**RNASEH2B, Ribonuclease H2 subunit B, Homo sapiens (entries 1 to 238 of 477)**

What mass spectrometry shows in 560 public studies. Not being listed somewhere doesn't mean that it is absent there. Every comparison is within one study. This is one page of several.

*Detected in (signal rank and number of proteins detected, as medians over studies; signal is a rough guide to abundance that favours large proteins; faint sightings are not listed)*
diffuse intrinsic pontine glioma cells  no. 280 of 3800 (1 study)
JeKo-1 cells  no. 750 of 5500 (1 study)
CD34+ hematopoietic stem/progenitor cells  no. 900 of 7000 (1 study)
Kasumi-1 cells  no. 780 of 4500 (3 studies, 660 to 1400)
Jurkat cells  no. 950 of 5900 (18 studies, middle half 690 to 1100)
mobilized peripheral blood CD34+ cells  no. 1100 of 8300 (1 study)
THP-1 macrophages (Homo sapiens with Vaccinia virus)  no. 1100 of 7200 (1 study)
ML-2 cells  no. 980 of 5800 (1 study)
MDA-MB-231-LM2 cells  no. 980 of 5600 (1 study)
T-ALL cells  no. 1200 of 7500 (1 study)
SEM cells  no. 1200 of 8100 (1 study)
OCI-AML2 cells  no. 1000 of 5200 (2 studies, 990 to 1000)
leukemic stem/progenitor cells  no. 1300 of 7800 (1 study)
AML cells  no. 1100 of 5800 (4 studies, 660 to 2400)
PLB-985 cells  no. 1100 of 5900 (1 study)
HPB-ALL cells  no. 830 of 3200 (1 study)
HL-60 cells  no. 1100 of 5400 (5 studies, 600 to 1800)
PL-21 cells  no. 1100 of 5700 (1 study)
EOL-1 cells  no. 1200 of 5900 (1 study)
RC-K8 cells  no. 1300 of 7800 (1 study)
U1 cells (Homo sapiens with Human immunodeficiency virus 1)  no. 1200 of 6400 (1 study)
OCI-AML5 cells  no. 1200 of 5900 (1 study)
GSC456 glioblastoma stem cells  no. 1300 of 7000 (1 study)
SUP-T1 cells  no. 820 of 2700 (2 studies, 700 to 940)
SIG-M5 cells  no. 1200 of 5800 (1 study)
MOLT-4 cells  no. 1200 of 5600 (2 studies, 830 to 1600)
Ramos cells  no. 1300 of 5500 (4 studies, 750 to 2000)
CHME3 cells  no. 1100 of 3800 (1 study)
ME-1 cells  no. 1400 of 5800 (1 study)
RS4;11 cells  no. 1400 of 5800 (1 study)
KG-1a cells  no. 1400 of 6000 (1 study)
Flp-In T-REx 293 cells  no. 1700 of 8300 (1 study)
MV4-11 cells  no. 1500 of 6300 (6 studies, 1100 to 2700)
neutrophils  no. 1000 of 2900 (3 studies, 410 to 1600)
U937 cells  no. 1400 of 5400 (6 studies, 1200 to 2100)
THP-1 cells  no. 1400 of 5100 (15 studies, middle half 960 to 1900)
P12-ICHIKAWA cells  no. 1100 of 3300 (1 study)
colorectal cancer organoids  no. 1600 of 6200 (1 study)
HEK293A cells  no. 1300 of 4400 (1 study)
SKM-1 cells  no. 1600 of 6000 (1 study)
MM6 cells  no. 1600 of 5900 (1 study)
PEER cells  no. 1200 of 3400 (1 study)
LOUCY cells  no. 1200 of 3600 (1 study)
THP-1 cells (Homo sapiens with Semliki Forest virus)  no. 1400 of 4900 (1 study)
NALM-6 cells  no. 1900 of 8100 (1 study)
OCI-AML3 cells  no. 1400 of 4300 (3 studies, 1300 to 2400)
AML blasts  no. 1600 of 5800 (2 studies, 1400 to 1900)
CCRF-CEM cells  no. 1300 of 3600 (1 study)
CD34+ bone marrow cells  no. 1400 of 4100 (1 study)
MOLM-13 cells  no. 1500 of 4800 (4 studies, 1200 to 3500)
LNCaP AI cells  no. 1800 of 6700 (1 study)
LM2 cells  no. 1900 of 7400 (1 study)
giant cell tumor of bone cells  no. 1900 of 7000 (1 study)
ALL-SIL cells  no. 1300 of 3300 (1 study)
bone marrow  no. 1400 of 3800 (2 studies, 670 to 2100)
lymphoma cell lines  no. 2200 of 9100 (1 study)
HEL92.1.7 cells  no. 1700 of 5800 (1 study)
SET-2 cells  no. 1800 of 5900 (1 study)
MOLT-16 cells  no. 1300 of 3400 (1 study)
Mono-Mac-6 cells  no. 1800 of 6000 (1 study)
SK-BR-3 cells  no. 1700 of 5600 (1 study)
OCI-Ly1 cells  no. 2100 of 7900 (1 study)
C-28/I2 cells  no. 1400 of 3800 (1 study)
NB4 cells  no. 1700 of 4900 (2 studies, 1500 to 1900)
HEK293T cells (Homo sapiens with Severe acute respiratory syndrome coronavirus 2)  no. 1800 of 5200 (1 study)
monocytes  no. 1500 of 3900 (1 study)
peripheral blood leukemia cells  no. 1900 of 5600 (3 studies, 1700 to 2100)
LS1034 cells  no. 2200 of 7900 (1 study)
TEX cells  no. 2100 of 6800 (1 study)
AMO-1 cells  no. 1600 of 3900 (2 studies, 1400 to 1800)
KARPAS-45 cells  no. 1500 of 3400 (1 study)
A673 cells  no. 2000 of 5900 (2 studies, 1500 to 2400)
QBI-293 cells  no. 2100 of 7000 (1 study)
stem cell-derived cerebral organoids  no. 1900 of 5600 (1 study)
HaCaT cells (Homo sapiens with Human alphaherpesvirus 1)  no. 2000 of 5800 (1 study)
activated CD4+ T cells  no. 1500 of 3400 (1 study)
KG-1 cells  no. 2000 of 6000 (1 study)
UT-7 cells  no. 2000 of 5900 (1 study)
induced regulatory T cells  no. 1500 of 3500 (1 study)
CD8+ CAR-T cells  no. 2100 of 6400 (1 study)
SW620 cells  no. 2200 of 6800 (3 studies, 2000 to 2700)
CD4+ CAR-T cells  no. 1900 of 5100 (1 study)
T2 cells  no. 1900 of 4700 (1 study)
THP-1 macrophages  no. 2000 of 5200 (6 studies, 940 to 2900)
SQ20B cells  no. 1600 of 3200 (1 study)
HSB-2 cells  no. 1600 of 3300 (1 study)
DAOY cells  no. 2300 of 7000 (1 study)
HEK293T cells  no. 2100 of 5600 (38 studies, middle half 1800 to 2900)
SW480 cells  no. 2300 of 6700 (8 studies, middle half 1800 to 2300)
peripheral blood leukocytes  no. 1800 of 4100 (1 study)
OPM-2 cells  no. 2500 of 8100 (1 study)
peripheral blood AML blasts  no. 2100 of 5500 (1 study)
mammary epithelial and breast cancer cell lines  no. 1800 of 4300 (1 study)
Ewing sarcoma xenograft tumors (Homo sapiens with Mus musculus)  no. 2100 of 5600 (1 study)
SW1463 cells  no. 2600 of 8600 (1 study)
NCI-H292 cells  no. 2200 of 6000 (1 study)
Burkitt lymphoma tumor  no. 2000 of 4900 (1 study)
synovial membrane  no. 2400 of 7000 (1 study)
MDA-MB-468 cells  no. 2600 of 8200 (2 studies, 1200 to 4100)
HLE-B3 cells  no. 2000 of 4600 (1 study)
HEK293 cells  no. 2400 of 6700 (38 studies, middle half 1900 to 3100)
SH-SY5Y cells  no. 2600 of 7500 (12 studies, middle half 1700 to 3600)
hESC-derived organoids  no. 2500 of 7200 (1 study)
293T cells (Homo sapiens with Severe acute respiratory syndrome coronavirus 2)  no. 2600 of 7600 (1 study)
MKL-1 cells (Homo sapiens with Merkel cell polyomavirus)  no. 1900 of 3900 (1 study)
SK-MEL-147 cells  no. 2700 of 8000 (1 study)
low-density neutrophils  no. 1700 of 3200 (1 study)
UM-UC-3 cells  no. 2100 of 5200 (1 study)
Merkel cell carcinoma xenograft tumor (Homo sapiens with Mus musculus)  no. 3100 of 11000 (1 study)
embryonic stem cells  no. 2700 of 8100 (4 studies, 1800 to 3400)
A549-ACE2 cells  no. 2300 of 5700 (3 studies, 2000 to 3300)
293T cells  no. 2200 of 5400 (2 studies, 1800 to 2600)
MM.1S cells  no. 2300 of 5600 (8 studies, middle half 2000 to 2800)
HaCaT cells  no. 2800 of 8400 (3 studies, 2000 to 4400)
IMR-32 cells  no. 1700 of 3200 (1 study)
RPE-1 cells  no. 2000 of 4600 (1 study)
SD-1 cells  no. 2300 of 5700 (1 study)
chronic lymphocytic leukemia cells  no. 1700 of 3000 (1 study)
cervical squamous cell carcinoma cells  no. 2500 of 6300 (1 study)
NCI-H1568 cells  no. 2600 of 7200 (1 study)
GP2d cells  no. 2400 of 6200 (1 study)
BT-474 cells  no. 2400 of 5800 (4 studies, 560 to 4900)
vertebra bone marrow  no. 2300 of 5400 (1 study)
LP-1 cells  no. 2800 of 8100 (1 study)
HMy2.C1R cells  no. 2800 of 7700 (1 study)
A549-hACE2 cells (Homo sapiens with Severe acute respiratory syndrome coronavirus 2)  no. 2600 of 6700 (1 study)
A549-ACE2 cells (Homo sapiens with Severe acute respiratory syndrome coronavirus 2)  no. 2400 of 5700 (3 studies, 2000 to 3100)
Hs 578T cells  no. 2400 of 5500 (1 study)
pleura  no. 2400 of 5500 (1 study)
ABC-1 cells  no. 1900 of 3300 (1 study)
osteosarcoma cells  no. 2700 of 7100 (1 study)
SK-MEL-239 cells  no. 2200 of 4700 (1 study)
SNU-C5 cells (Homo sapiens with Escherichia coli)  no. 3100 of 9100 (1 study)
SCC61 cells  no. 1900 of 3300 (1 study)
telencephalic organoids  no. 2500 of 5900 (1 study)
OKF6/TERT1 cells  no. 2100 of 4100 (1 study)
LX-2 cells  no. 2800 of 7300 (2 studies, 2300 to 3400)
ARPE-19 cells  no. 3000 of 8300 (1 study)
1BR3-hTERT cells  no. 2900 of 7400 (1 study)
bone marrow mesenchymal stem cells  no. 2800 of 7100 (1 study)
MDA-MB-231 cells  no. 2600 of 6000 (14 studies, middle half 2100 to 3600)
LS180 cells  no. 3500 of 11000 (1 study)
WaGa cells (Homo sapiens with Merkel cell polyomavirus)  no. 2200 of 4200 (1 study)
NCI-H929 cells  no. 3100 of 8500 (1 study)
frontal lobe  no. 1800 of 3000 (1 study)
A549-hACE2 cells  no. 2800 of 6700 (1 study)
SUM159PT cells  no. 2800 of 6400 (3 studies, 1500 to 3300)
OECM-1 cells  no. 2800 of 6700 (1 study)
thymus  no. 1900 of 3100 (1 study)
SK-OV-3 cells  no. 2100 of 3900 (1 study)
GAMG cells  no. 3000 of 7400 (1 study)
SNU-C5 cells  no. 3100 of 8000 (1 study)
tonsil  no. 2400 of 5000 (1 study)
T cells  no. 2200 of 4200 (6 studies, 650 to 3200)
peripheral blood mononuclear cells  no. 2700 of 6100 (4 studies, 1400 to 3500)
OMM2.5 cells  no. 2000 of 3400 (1 study)
JJN-3 cells  no. 3200 of 8400 (1 study)
RKO cells  no. 2900 of 7000 (5 studies, 2100 to 3000)
VL-17A cells  no. 2700 of 6100 (1 study)
3D bone model  no. 2000 of 3300 (1 study)
BLM cells  no. 3100 of 7700 (1 study)
PeTa cells  no. 2100 of 3700 (1 study)
ovarian clear cell carcinoma cells  no. 2700 of 6100 (1 study)
SeAx cells  no. 2100 of 3500 (1 study)
CD8+ T cells  no. 1800 of 2600 (1 study)
K029A cells  no. 2900 of 6600 (1 study)
Huh7 xenograft tumor (Homo sapiens with Mus musculus)  no. 2400 of 4400 (1 study)
T-REx-293 cells  no. 3000 of 7100 (2 studies, 2500 to 3500)
T24 cells  no. 3200 of 7700 (2 studies, 2400 to 4000)
NCI-H660 cells  no. 3500 of 9500 (1 study)
Expi293F cells  no. 2100 of 3400 (1 study)
RPMI-8226 cells  no. 2800 of 6200 (2 studies, 2400 to 3300)
Huh7 cells (Homo sapiens with Severe acute respiratory syndrome coronavirus 2)  no. 3100 of 7600 (1 study)
pelvis bone marrow  no. 2700 of 5500 (1 study)
prostate cancer cells  no. 3600 of 9600 (1 study)
osteoblasts  no. 3100 of 7100 (1 study)
TIG-3 cells  no. 3000 of 6700 (1 study)
K562 cells  no. 3000 of 6500 (18 studies, middle half 2600 to 3500)
A549 cells (Homo sapiens with Simian adenovirus Y25 with Severe acute respiratory syndrome coronavirus 2)  no. 3000 of 6400 (1 study)
patient-derived glioblastoma cells  no. 2400 of 4100 (1 study)
PSN1 cells  no. 3500 of 8900 (1 study)
1321N1 cells  no. 3900 of 11000 (1 study)
hTERT RPE-1 cells  no. 3200 of 7100 (3 studies, 2100 to 5000)
PANC-1 cells  no. 3400 of 7800 (3 studies, 3100 to 3900)
HCT-15 cells  no. 2800 of 5400 (1 study)
SW1990 cells  no. 3200 of 7000 (1 study)
Huh7 cells (Homo sapiens with MERS coronavirus)  no. 3200 of 6900 (1 study)
soleus muscle  no. 2900 of 5800 (1 study)
KBM-7 cells  no. 3300 of 7500 (1 study)
keratinocytes  no. 2500 of 4200 (1 study)
SW480 and SW620 cells  no. 2300 of 3700 (1 study)
induced pluripotent stem cells  no. 3400 of 7800 (11 studies, middle half 2900 to 4000)
bone marrow plasma cells  no. 3000 of 5900 (1 study)
Ishikawa cells  no. 3200 of 6800 (1 study)
pancreatic tumor  no. 3500 of 8200 (2 studies, 2500 to 4500)
Flp-In 293 cells  no. 3400 of 7700 (1 study)
OVCAR-8 cells  no. 3100 of 6300 (2 studies, 2800 to 3400)
DLD-1 cells  no. 2800 of 5200 (6 studies, 1700 to 4300)
hematopoietic stem cells  no. 2300 of 3500 (1 study)
A2780 cells  no. 3300 of 7300 (3 studies, 3300 to 4000)
LNCaP cells  no. 3200 of 6400 (4 studies, 2800 to 4000)
Huh7 cells  no. 3500 of 7900 (6 studies, 3000 to 4900)
mesenchymal stem cells  no. 3300 of 7200 (2 studies, 2900 to 3800)
SU.86.86 cells  no. 3500 of 7900 (1 study)
LM3 cells  no. 2900 of 5300 (1 study)
MCF7 and T47D cells  no. 3400 of 7400 (1 study)
A549 cells (Homo sapiens with Human adenovirus C serotype 5)  no. 3000 of 5600 (1 study)
double-positive cells  no. 3000 of 5800 (1 study)
MEG-01 cells  no. 3400 of 7400 (1 study)
RPTEC/TERT1 cells  no. 2500 of 4000 (1 study)
A431 cells  no. 3600 of 7900 (1 study)
embryoid bodies  no. 3400 of 7200 (1 study)
AGS cells  no. 2900 of 5300 (3 studies, 2800 to 3800)
HAP1 cells  no. 3400 of 7200 (8 studies, middle half 3100 to 3800)
SK-MEL-2 cells  no. 3300 of 6600 (1 study)
iPSC-derived cardiac cells  no. 3300 of 6800 (1 study)
H460 cells  no. 3300 of 6500 (1 study)
naive T cells  no. 3000 of 5400 (1 study)
iPSC-derived neurons  no. 3500 of 7500 (2 studies, 3300 to 3700)
neural progenitor cells  no. 3300 of 6500 (2 studies, 2200 to 4400)
A375 cells  no. 3200 of 6200 (8 studies, middle half 2900 to 3500)
bladder cancer cell lines  no. 2900 of 4900 (1 study)
Caco-2 cells  no. 2800 of 4500 (3 studies, 2100 to 3200)
A549 cells  no. 3300 of 6500 (18 studies, middle half 2900 to 4200)
LPS141 cells  no. 3800 of 8200 (1 study)
COR-L24 cells  no. 3800 of 8500 (1 study)
intermediate monocytes  no. 2700 of 4100 (1 study)
HFFF-TERT fibroblasts (Homo sapiens with Vaccinia virus)  no. 3500 of 6900 (2 studies, 3200 to 3800)
SK-N-BE(2) cells  no. 3400 of 6600 (2 studies)
HFFF-TERT fibroblasts  no. 3500 of 6900 (2 studies, 3100 to 3800)
trophectoderm-like cells  no. 3900 of 8600 (1 study)
MUTZ-3 cells  no. 2700 of 4200 (1 study)
cancer cell lines  no. 3500 of 6900 (2 studies, 2700 to 4200)
U2OS cells  no. 3500 of 7000 (10 studies, middle half 3000 to 3800)
IMR-90 cells  no. 3700 of 7500 (1 study)
CD4+CCR6+ T cells  no. 3000 of 5000 (1 study)
colorectal tumor  no. 4200 of 10000 (1 study)
induced neurons  no. 3800 of 7800 (2 studies, 1600 to 6000)